HUWE1 interaction partners versus control IgG in HCT116 cells carrying a re-introduced wild-type HUWE1 catalytic domain

HUWE1 is a large HECT-type E3 ubiquitin ligase whose activity depends on a catalytic cysteine. In these HCT116 colorectal cancer cells, the endogenous HUWE1 catalytic region was replaced by gene editing with an unaltered wild-type sequence linked to a blasticidin marker. This single-cell clone is the matched control for a catalytically dead mutant. HUWE1 was immunoprecipitated, and co-purifying proteins were compared with those bound by control IgG using TMT mass spectrometry.

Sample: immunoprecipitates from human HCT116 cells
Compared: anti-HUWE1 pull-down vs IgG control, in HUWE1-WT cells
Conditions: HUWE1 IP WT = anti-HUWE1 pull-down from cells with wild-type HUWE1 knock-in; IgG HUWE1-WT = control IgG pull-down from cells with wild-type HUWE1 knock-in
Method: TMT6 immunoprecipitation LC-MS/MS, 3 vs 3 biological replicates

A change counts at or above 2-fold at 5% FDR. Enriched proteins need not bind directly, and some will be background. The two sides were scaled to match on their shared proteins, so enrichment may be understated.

Of 438 proteins compared, 45 were enriched.

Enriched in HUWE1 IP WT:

| Gene | Description | Fold change |
| --- | --- | --- |
| TLE3 | Transducin-like enhancer protein 3 | 10x |
| DLST | Dihydrolipoyllysine-residue succinyltransferase component of 2-oxoglutarate dehydrogenase complex, mitochondrial | 6.9x |
| WRNIP1 | ATPase WRNIP1 | 6.3x |
| TP53 | Cellular tumor antigen p53 | 6.1x |
| DLAT | Dihydrolipoyllysine-residue acetyltransferase component of pyruvate dehydrogenase complex, mitochondrial | 5.7x |
| RPS27A/UBC | Ubiquitin-ribosomal protein eS31 fusion protein | 5.4x |
| SPAG9 | C-Jun-amino-terminal kinase-interacting protein 4 | 5.3x |
| PDHA1 | Pyruvate dehydrogenase E1 component subunit alpha, somatic form, mitochondrial | 5.3x |
| OGDH | 2-oxoglutarate dehydrogenase complex component E1 | 5.2x |
| DBT | Lipoamide acyltransferase component of branched-chain alpha-keto acid dehydrogenase complex, mitochondrial | 5.1x |
| WDR37 | WD repeat-containing protein 37 | 4.8x |
| PDHX | Pyruvate dehydrogenase protein X component, mitochondrial | 4.6x |
| HUWE1 | E3 ubiquitin-protein ligase HUWE1 | 4.5x |
| DLD | Dihydrolipoyl dehydrogenase, mitochondrial | 4.5x |
| PDHB | Pyruvate dehydrogenase E1 component subunit beta, mitochondrial | 4.3x |
| TUBGCP2 | Gamma-tubulin complex component 2 | 4.2x |
| RNF213 | E3 ubiquitin-protein ligase RNF213 | 4.1x |
| ZC3H4 | Zinc finger CCCH domain-containing protein 4 | 4x |
| TLE1/TLE4 | Transducin-like enhancer protein 1 | 4x |
| PUM2 | Pumilio homolog 2 | 3.9x |
| TUBGCP5 | Gamma-tubulin complex component 5 | 3.7x |
| CNN2 | Calponin-2 | 3.6x |
| PABPN1/BCL2L2 | Polyadenylate-binding protein 2 | 3.6x |
| ARHGEF11 | Rho guanine nucleotide exchange factor 11 | 3.6x |
| TUBGCP4 | Gamma-tubulin complex component 4 | 3.4x |
| TUBGCP3 | Gamma-tubulin complex component 3 | 3.2x |
| ASMTL | Probable bifunctional dTTP/UTP pyrophosphatase/methyltransferase protein | 3.1x |
| NME7 | Nucleoside diphosphate kinase homolog 7 | 3.1x |
| SQSTM1 | Sequestosome-1 | 3.1x |
| EDC4 | Enhancer of mRNA-decapping protein 4 | 3x |
| POLDIP2 | Polymerase delta-interacting protein 2 | 2.9x |
| PACS1 | Phosphofurin acidic cluster sorting protein 1 | 2.6x |
| TUBGCP6 | Gamma-tubulin complex component 6 | 2.6x |
| PML | Protein PML | 2.5x |
| PCYT2 | Ethanolamine-phosphate cytidylyltransferase | 2.5x |
| MZT2B/MZT2A | Mitotic-spindle organizing protein 2B | 2.5x |
| NSUN5/NSUN5P2 | 28S rRNA (cytosine-C(5))-methyltransferase | 2.5x |
| EXOSC3 | Exosome complex component RRP40 | 2.5x |
| OGFR | Opioid growth factor receptor | 2.4x |
| TUBG1/TUBG2 | Tubulin gamma-1 chain | 2.3x |
| WDR82 | WD repeat-containing protein 82 | 2.3x |
| PYCR3 | Pyrroline-5-carboxylate reductase 3 | 2.2x |
| FLNA | Filamin-A | 2.2x |
| RING1 | E3 ubiquitin-protein ligase RING1 | 2.1x |
| LGALS3BP | Galectin-3-binding protein | 2x |

TLE3 shows the strongest enrichment. Next come DLST, WRNIP1 and p53, followed by other dehydrogenase complex components (DLAT, PDHA1, DBT, PDHX, OGDH, DLD, PDHB). Gamma-tubulin complex proteins TUBGCP2 to TUBGCP6 also co-purify. The cells are a single edited clone, so minor clone-specific differences from parental cells cannot be excluded.